## PYK2 – Pyruvate kinase___(1 of 3) PTHR11817:SF4 - PYRUVATE KINASE in Chlamydomonas reinhardtii

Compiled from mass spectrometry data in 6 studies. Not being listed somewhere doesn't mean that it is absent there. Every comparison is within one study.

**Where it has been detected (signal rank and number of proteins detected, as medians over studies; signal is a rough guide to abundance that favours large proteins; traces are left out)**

- cultured cells	rank 830 of 2400 (6 studies, 460 to 1100)

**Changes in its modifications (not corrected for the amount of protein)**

- S463 phosphorylation (CHLRE_06g280950v5): high light for 24 h vs normal light — Chlamydomonas reinhardtii cells grown photoautotrophically in TP medium (strains CC-124, CC-125 and CC-4375 IFT46::YFP) — 2.5x higher (n=12)
- S680 phosphorylation (CHLRE_06g280950v5): high light for 24 h vs normal light — Chlamydomonas reinhardtii cells grown photoautotrophically in TP medium (strains CC-124, CC-125 and CC-4375 IFT46::YFP) — 1.8x higher (n=12)